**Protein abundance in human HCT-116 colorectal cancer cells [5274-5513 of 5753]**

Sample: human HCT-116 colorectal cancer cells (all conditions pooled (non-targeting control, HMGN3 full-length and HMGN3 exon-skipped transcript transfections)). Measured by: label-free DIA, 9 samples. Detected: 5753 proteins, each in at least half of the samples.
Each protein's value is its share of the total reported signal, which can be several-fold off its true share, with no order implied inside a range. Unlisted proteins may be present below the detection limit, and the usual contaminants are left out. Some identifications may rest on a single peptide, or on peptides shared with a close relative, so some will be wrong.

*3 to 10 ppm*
{"gene name": "AACS", "protein name": "Acetoacetyl-CoA synthetase"}
{"gene name": "ADNP2", "protein name": "Activity-dependent neuroprotector homeobox protein 2"}
{"gene name": "AFTPH", "protein name": "Aftiphilin"}
{"gene name": "AGAP2", "protein name": "Arf-GAP with GTPase, ANK repeat and PH domain-containing protein 2"}
{"gene name": "AKAP10", "protein name": "A-kinase anchor protein 10, mitochondrial"}
{"gene name": "ALKBH2", "protein name": "DNA oxidative demethylase ALKBH2"}
{"gene name": "ANKRD28", "protein name": "Serine/threonine-protein phosphatase 6 regulatory ankyrin repeat subunit A"}
{"gene name": "AP4M1", "protein name": "AP-4 complex subunit mu-1"}
{"gene name": "APBB2", "protein name": "Amyloid beta precursor protein binding family B member 2"}
{"gene name": "APOBEC3C", "protein name": "DNA dC->dU-editing enzyme APOBEC-3C"}
{"gene name": "ARFGEF1", "protein name": "Brefeldin A-inhibited guanine nucleotide-exchange protein 1"}
{"gene name": "ARHGAP10", "protein name": "Rho GTPase-activating protein 10"}
{"gene name": "ARL5B", "protein name": "ADP-ribosylation factor-like protein 5B"}
{"gene name": "ATG14", "protein name": "Beclin 1-associated autophagy-related key regulator"}
{"gene name": "ATP11B", "protein name": "Phospholipid-transporting ATPase IF"}
{"gene name": "ATP1A3", "protein name": "Sodium/potassium-transporting ATPase subunit alpha-3"}
{"gene name": "ATRN", "protein name": "Attractin"}
{"gene name": "AVEN", "protein name": "Cell death regulator Aven"}
{"gene name": "B3GALT6", "protein name": "Beta-1,3-galactosyltransferase 6"}
{"gene name": "B4GALT1", "protein name": "Beta-1,4-galactosyltransferase 1"}
{"gene name": "BDH2", "protein name": "Dehydrogenase/reductase SDR family member 6"}
{"gene name": "BECN1", "protein name": "Beclin-1"}
{"gene name": "BIRC2", "protein name": "Baculoviral IAP repeat-containing protein 2"}
{"gene name": "BRWD1", "protein name": "Bromodomain and WD repeat-containing protein 1"}
{"gene name": "C18orf21", "protein name": "UPF0711 protein C18orf21"}
{"gene name": "C19orf12", "protein name": "Protein C19orf12"}
{"gene name": "C2CD2", "protein name": "C2 domain-containing protein 2"}
{"gene name": "C5orf24", "protein name": "UPF0461 protein C5orf24"}
{"gene name": "C6orf47", "protein name": "Uncharacterized protein C6orf47"}
{"gene name": "C7orf25", "protein name": "UPF0415 protein C7orf25"}
{"gene name": "CACUL1", "protein name": "CDK2-associated and cullin domain-containing protein 1"}
{"gene name": "CAPN7", "protein name": "Calpain-7"}
{"gene name": "CCDC97", "protein name": "Coiled-coil domain-containing protein 97"}
{"gene name": "CCNB2", "protein name": "G2/mitotic-specific cyclin-B2"}
{"gene name": "CCNY", "protein name": "Cyclin-Y"}
{"gene name": "CCNYL1", "protein name": "Cyclin-Y-like protein 1"}
{"gene name": "CD46", "protein name": "Membrane cofactor protein"}
{"gene name": "CDK5RAP2", "protein name": "CDK5 regulatory subunit-associated protein 2"}
{"gene name": "CEMIP2", "protein name": "Cell surface hyaluronidase CEMIP2"}
{"gene name": "CENPA", "protein name": "Histone H3-like centromeric protein A"}
{"gene name": "CEP192", "protein name": "Centrosomal protein of 192 kDa"}
{"gene name": "CEP350", "protein name": "Centrosome-associated protein 350"}
{"gene name": "CEP41", "protein name": "Centrosomal protein of 41 kDa"}
{"gene name": "CEP97", "protein name": "Centrosomal protein of 97 kDa"}
{"gene name": "CHCHD5", "protein name": "Coiled-coil-helix-coiled-coil-helix domain-containing protein 5"}
{"gene name": "CLOCK", "protein name": "Circadian locomoter output cycles protein kaput"}
{"gene name": "CNOT8", "protein name": "CCR4-NOT transcription complex subunit 8"}
{"gene name": "CSNK1G3", "protein name": "Casein kinase I isoform gamma-3"}
{"gene name": "CSPP1", "protein name": "Centrosome and spindle pole-associated protein 1"}
{"gene name": "DCAF6", "protein name": "DDB1- and CUL4-associated factor 6"}
{"gene name": "DENND4C", "protein name": "DENN domain-containing protein 4C"}
{"gene name": "DGAT1", "protein name": "Diacylglycerol O-acyltransferase 1"}
{"gene name": "DHRS1", "protein name": "Dehydrogenase/reductase SDR family member 1"}
{"gene name": "DOK1", "protein name": "Docking protein 1"}
{"gene name": "DTNBP1", "protein name": "Dysbindin"}
{"gene name": "EIF2AK4", "protein name": "eIF-2-alpha kinase GCN2"}
{"gene name": "EMC3", "protein name": "ER membrane protein complex subunit 3"}
{"gene name": "EME1", "protein name": "Structure-specific endonuclease subunit EME1"}
{"gene name": "EP300", "protein name": "Histone acetyltransferase p300"}
{"gene name": "ERAP1", "protein name": "Endoplasmic reticulum aminopeptidase 1"}
{"gene name": "EXOC6B", "protein name": "Exocyst complex component 6B"}
{"gene name": "EXOG", "protein name": "Nuclease EXOG, mitochondrial"}
{"gene name": "EXOSC3", "protein name": "Exosome complex component RRP40"}
{"gene name": "EXPH5", "protein name": "Exophilin-5"}
{"gene name": "FAAP100", "protein name": "Fanconi anemia core complex-associated protein 100"}
{"gene name": "FADS3", "protein name": "Fatty acid desaturase 3"}
{"gene name": "FAM83F", "protein name": "Protein FAM83F"}
{"gene name": "FARP1", "protein name": "FERM, ARHGEF and pleckstrin domain-containing protein 1"}
{"gene name": "FAT2", "protein name": "Protocadherin Fat 2"}
{"gene name": "FBXO30", "protein name": "F-box only protein 30"}
{"gene name": "FKBPL", "protein name": "FK506-binding protein-like"}
{"gene name": "FKRP", "protein name": "Ribitol 5-phosphate transferase FKRP"}
{"gene name": "FOSL2", "protein name": "Fos-related antigen 2"}
{"gene name": "FOXO3", "protein name": "Forkhead box protein O3"}
{"gene name": "GCA", "protein name": "Grancalcin"}
{"gene name": "GCSH", "protein name": "Glycine cleavage system H protein, mitochondrial"}
{"gene name": "GDAP2", "protein name": "Ganglioside-induced differentiation-associated protein 2"}
{"gene name": "GLTP", "protein name": "Glycolipid transfer protein"}
{"gene name": "GMIP", "protein name": "GEM-interacting protein"}
{"gene name": "GPAT2", "protein name": "Glycerol-3-phosphate acyltransferase 2, mitochondrial"}
{"gene name": "GUK1", "protein name": "Guanylate kinase"}
{"gene name": "GXYLT1", "protein name": "Glucoside xylosyltransferase 1"}
{"gene name": "HDHD2", "protein name": "Haloacid dehalogenase-like hydrolase domain-containing protein 2"}
{"gene name": "HEXIM2", "protein name": "Protein HEXIM2"}
{"gene name": "HIKESHI", "protein name": "Protein Hikeshi"}
{"gene name": "HOMER1", "protein name": "Homer protein homolog 1"}
{"gene name": "IBTK", "protein name": "Inhibitor of Bruton tyrosine kinase"}
{"gene name": "IFT74", "protein name": "Intraflagellar transport protein 74 homolog"}
{"gene name": "INO80C", "protein name": "INO80 complex subunit C"}
{"gene name": "ITPKC", "protein name": "Inositol-trisphosphate 3-kinase C"}
{"gene name": "ITSN2", "protein name": "Intersectin-2"}
{"gene name": "JADE3", "protein name": "Protein Jade-3"}
{"gene name": "JAG2", "protein name": "Protein jagged-2"}
{"gene name": "JMJD1C", "protein name": "Probable JmjC domain-containing histone demethylation protein 2C"}
{"gene name": "KANSL2", "protein name": "KAT8 regulatory NSL complex subunit 2"}
{"gene name": "KANSL3", "protein name": "KAT8 regulatory NSL complex subunit 3"}
{"gene name": "KCTD5", "protein name": "BTB/POZ domain-containing protein KCTD5"}
{"gene name": "KDM4A", "protein name": "Lysine-specific demethylase 4A"}
{"gene name": "KDM5C", "protein name": "Lysine-specific demethylase 5C"}
{"gene name": "KIF15", "protein name": "Kinesin-like protein KIF15"}
{"gene name": "KIRREL1", "protein name": "Kin of IRRE-like protein 1"}
{"gene name": "KLF4", "protein name": "Krueppel-like factor 4"}
{"gene name": "LAMTOR2", "protein name": "Ragulator complex protein LAMTOR2"}
{"gene name": "LARP6", "protein name": "La-related protein 6"}
{"gene name": "LIN54", "protein name": "Protein lin-54 homolog"}
{"gene name": "LRCH4", "protein name": "Leucine-rich repeat and calponin homology domain-containing protein 4"}
{"gene name": "LRRC41", "protein name": "Leucine-rich repeat-containing protein 41"}
{"gene name": "LTBP3", "protein name": "Latent-transforming growth factor beta-binding protein 3"}
{"gene name": "LTBR", "protein name": "Tumor necrosis factor receptor superfamily member 3"}
{"gene name": "MAD2L2", "protein name": "Mitotic spindle assembly checkpoint protein MAD2B"}
{"gene name": "MAFG", "protein name": "Transcription factor MafG"}
{"gene name": "MAP4K2", "protein name": "Mitogen-activated protein kinase kinase kinase kinase 2"}
{"gene name": "MAPKAPK5", "protein name": "MAP kinase-activated protein kinase 5"}
{"gene name": "MARVELD2", "protein name": "MARVEL domain-containing protein 2"}
{"gene name": "MAZ", "protein name": "Myc-associated zinc finger protein"}
{"gene name": "MCFD2", "protein name": "Multiple coagulation factor deficiency protein 2"}
{"gene name": "MCM10", "protein name": "Protein MCM10 homolog"}
{"gene name": "MELTF", "protein name": "Melanotransferrin"}
{"gene name": "METTL8", "protein name": "tRNA N(3)-cytidine methyltransferase METTL8, mitochondrial"}
{"gene name": "MGAT1", "protein name": "Alpha-1,3-mannosyl-glycoprotein 2-beta-N-acetylglucosaminyltransferase"}
{"gene name": "MIS12", "protein name": "Protein MIS12 homolog"}
{"gene name": "MLPH", "protein name": "Melanophilin"}
{"gene name": "MMP24OS", "protein name": "Protein MMP24OS"}
{"gene name": "MRPL10", "protein name": "Large ribosomal subunit protein uL10m"}
{"gene name": "MTCL1", "protein name": "Microtubule cross-linking factor 1"}
{"gene name": "MTF2", "protein name": "Metal-response element-binding transcription factor 2"}
{"gene name": "MTRF1L", "protein name": "Peptide chain release factor 1-like, mitochondrial"}
{"gene name": "MTRR", "protein name": "Methionine synthase reductase"}
{"gene name": "MUL1", "protein name": "Mitochondrial ubiquitin ligase activator of NFKB 1"}
{"gene name": "MYADM", "protein name": "Myeloid-associated differentiation marker"}
{"gene name": "NAV1", "protein name": "Neuron navigator 1"}
{"gene name": "NCBP2AS2", "protein name": "Protein NCBP2AS2"}
{"gene name": "NDRG2", "protein name": "Protein NDRG2"}
{"gene name": "NDUFAF5", "protein name": "Arginine-hydroxylase NDUFAF5, mitochondrial"}
{"gene name": "NES", "protein name": "Nestin"}
{"gene name": "NF2", "protein name": "Merlin"}
{"gene name": "NR2C2AP", "protein name": "Nuclear receptor 2C2-associated protein"}
{"gene name": "NTSR1", "protein name": "Neurotensin receptor type 1"}
{"gene name": "OCC1", "protein name": "Overexpressed in colon carcinoma 1 protein"}
{"gene name": "OPTN", "protein name": "Optineurin"}
{"gene name": "OTUD7B", "protein name": "OTU domain-containing protein 7B"}
{"gene name": "PAG1", "protein name": "Phosphoprotein associated with glycosphingolipid-enriched microdomains 1"}
{"gene name": "PARP12", "protein name": "Protein mono-ADP-ribosyltransferase PARP12"}
{"gene name": "PATJ", "protein name": "InaD-like protein"}
{"gene name": "PEG10", "protein name": "Retrotransposon-derived protein PEG10"}
{"gene name": "PER1", "protein name": "Period circadian protein homolog 1"}
{"gene name": "PHF12", "protein name": "PHD finger protein 12"}
{"gene name": "PIGG", "protein name": "GPI ethanolamine phosphate transferase 2, catalytic subunit"}
{"gene name": "PIP4P2", "protein name": "Type 2 phosphatidylinositol 4,5-bisphosphate 4-phosphatase"}
{"gene name": "PKIB", "protein name": "cAMP-dependent protein kinase inhibitor beta"}
{"gene name": "POLB", "protein name": "DNA polymerase beta"}
{"gene name": "POLL", "protein name": "DNA polymerase lambda"}
{"gene name": "POLR3H", "protein name": "DNA-directed RNA polymerase III subunit RPC8"}
{"gene name": "PPTC7", "protein name": "Protein phosphatase PTC7 homolog"}
{"gene name": "PREPL", "protein name": "Prolyl endopeptidase-like"}
{"gene name": "PRSS8", "protein name": "Prostasin"}
{"gene name": "PRUNE1", "protein name": "Exopolyphosphatase PRUNE1"}
{"gene name": "PYCR3", "protein name": "Pyrroline-5-carboxylate reductase 3"}
{"gene name": "RAP1A", "protein name": "Ras-related protein Rap-1A"}
{"gene name": "REEP1", "protein name": "Receptor expression-enhancing protein 1"}
{"gene name": "REL", "protein name": "Proto-oncogene c-Rel"}
{"gene name": "REXO1", "protein name": "RNA exonuclease 1 homolog"}
{"gene name": "RLF", "protein name": "Zinc finger protein Rlf"}
{"gene name": "RMC1", "protein name": "Regulator of MON1-CCZ1 complex"}
{"gene name": "RRAGA", "protein name": "Ras-related GTP-binding protein A"}
{"gene name": "RRN3", "protein name": "RNA polymerase I-specific transcription initiation factor RRN3"}
{"gene name": "RSBN1L", "protein name": "Lysine-specific demethylase RSBN1L"}
{"gene name": "SASS6", "protein name": "Spindle assembly abnormal protein 6 homolog"}
{"gene name": "SAV1", "protein name": "Protein salvador homolog 1"}
{"gene name": "SC5D", "protein name": "Lathosterol oxidase"}
{"gene name": "SEC14L1", "protein name": "SEC14-like protein 1"}
{"gene name": "SERGEF", "protein name": "Secretion-regulating guanine nucleotide exchange factor"}
{"gene name": "SH3BP5L", "protein name": "SH3 domain-binding protein 5-like"}
{"gene name": "SH3RF1", "protein name": "E3 ubiquitin-protein ligase SH3RF1"}
{"gene name": "SIKE1", "protein name": "Suppressor of IKBKE 1"}
{"gene name": "SKIDA1", "protein name": "SKI/DACH domain-containing protein 1"}
{"gene name": "SLC27A3", "protein name": "Long-chain fatty acid transport protein 3"}
{"gene name": "SLC30A6", "protein name": "Zinc transporter 6"}
{"gene name": "SLC39A6", "protein name": "Zinc transporter ZIP6"}
{"gene name": "SLC39A9", "protein name": "Zinc transporter ZIP9"}
{"gene name": "SLC43A3", "protein name": "Equilibrative nucleobase transporter 1"}
{"gene name": "SLC9A6", "protein name": "Sodium/hydrogen exchanger 6"}
{"gene name": "SMAD3", "protein name": "Mothers against decapentaplegic homolog 3"}
{"gene name": "SMC1B", "protein name": "Structural maintenance of chromosomes protein 1B"}
{"gene name": "SNAP47", "protein name": "Synaptosomal-associated protein 47"}
{"gene name": "SNRPB", "protein name": "Small nuclear ribonucleoprotein-associated proteins B and B'"}
{"gene name": "SP2", "protein name": "Transcription factor Sp2"}
{"gene name": "SPIRE1", "protein name": "Protein spire homolog 1"}
{"gene name": "SPNS1", "protein name": "Protein spinster homolog 1"}
{"gene name": "STN1", "protein name": "CST complex subunit STN1"}
{"gene name": "SUV39H1", "protein name": "Histone-lysine N-methyltransferase SUV39H1"}
{"gene name": "TACC2", "protein name": "Transforming acidic coiled-coil-containing protein 2"}
{"gene name": "TAF1C", "protein name": "TATA box-binding protein-associated factor RNA polymerase I subunit C"}
{"gene name": "TAF7", "protein name": "Transcription initiation factor TFIID subunit 7"}
{"gene name": "TDP1", "protein name": "Tyrosyl-DNA phosphodiesterase 1"}
{"gene name": "TEFM", "protein name": "Transcription elongation factor, mitochondrial"}
{"gene name": "TGFBR1", "protein name": "TGF-beta receptor type-1"}
{"gene name": "TGIF1", "protein name": "Homeobox protein TGIF1"}
{"gene name": "THAP12", "protein name": "52 kDa repressor of the inhibitor of the protein kinase"}
{"gene name": "THAP4", "protein name": "Peroxynitrite isomerase THAP4"}
{"gene name": "TJP3", "protein name": "Tight junction protein ZO-3"}
{"gene name": "TLK1", "protein name": "Serine/threonine-protein kinase tousled-like 1"}
{"gene name": "TMEM131", "protein name": "Transmembrane protein 131"}
{"gene name": "TMEM59", "protein name": "Transmembrane protein 59"}
{"gene name": "TMEM65", "protein name": "Transmembrane protein 65"}
{"gene name": "TMUB2", "protein name": "Transmembrane and ubiquitin-like domain-containing protein 2"}
{"gene name": "TMX4", "protein name": "Thioredoxin-related transmembrane protein 4"}
{"gene name": "TNFAIP2", "protein name": "Tumor necrosis factor alpha-induced protein 2"}
{"gene name": "TP53BP2", "protein name": "Apoptosis-stimulating of p53 protein 2"}
{"gene name": "TRAF6", "protein name": "TNF receptor-associated factor 6"}
{"gene name": "TRAPPC8", "protein name": "Trafficking protein particle complex subunit 8"}
{"gene name": "TRAPPC9", "protein name": "Trafficking protein particle complex subunit 9"}
{"gene name": "TRIT1", "protein name": "tRNA dimethylallyltransferase"}
{"gene name": "TRMU", "protein name": "Mitochondrial tRNA-specific 2-thiouridylase 1"}
{"gene name": "TSC22D4", "protein name": "TSC22 domain family protein 4"}
{"gene name": "TSEN34", "protein name": "tRNA-splicing endonuclease subunit Sen34"}
{"gene name": "TTC17", "protein name": "Tetratricopeptide repeat protein 17"}
{"gene name": "TTK", "protein name": "Dual specificity protein kinase TTK"}
{"gene name": "TWNK", "protein name": "Twinkle mtDNA helicase"}
{"gene name": "TYSND1", "protein name": "Peroxisomal leader peptide-processing protease"}
{"gene name": "UBE2F", "protein name": "NEDD8-conjugating enzyme UBE2F"}
{"gene name": "UBE2W", "protein name": "Ubiquitin-conjugating enzyme E2 W"}
{"gene name": "UIMC1", "protein name": "BRCA1-A complex subunit RAP80"}
{"gene name": "UNC13D", "protein name": "Protein unc-13 homolog D"}
{"gene name": "URGCP", "protein name": "Up-regulator of cell proliferation"}
{"gene name": "USP25", "protein name": "Ubiquitin carboxyl-terminal hydrolase 25"}
{"gene name": "USP32", "protein name": "Ubiquitin carboxyl-terminal hydrolase 32"}
{"gene name": "USP33", "protein name": "Ubiquitin carboxyl-terminal hydrolase 33"}
{"gene name": "VGLL4", "protein name": "Transcription cofactor vestigial-like protein 4"}
{"gene name": "VPS35L", "protein name": "VPS35 endosomal protein-sorting factor-like"}
{"gene name": "WARS2", "protein name": "Tryptophan--tRNA ligase, mitochondrial"}
{"gene name": "WDR62", "protein name": "WD repeat-containing protein 62"}
{"gene name": "WDR83", "protein name": "WD repeat domain-containing protein 83"}
{"gene name": "WIPF3", "protein name": "WAS/WASL-interacting protein family member 3"}
{"gene name": "WWP2", "protein name": "NEDD4-like E3 ubiquitin-protein ligase WWP2"}
{"gene name": "ZKSCAN1", "protein name": "Zinc finger protein with KRAB and SCAN domains 1"}
{"gene name": "ZNF316", "protein name": "Zinc finger protein 316"}
{"gene name": "ZNF384", "protein name": "Zinc finger protein 384"}
{"gene name": "ZNF451", "protein name": "E3 SUMO-protein ligase ZNF451"}
{"gene name": "ZYG11B", "protein name": "Protein zyg-11 homolog B"}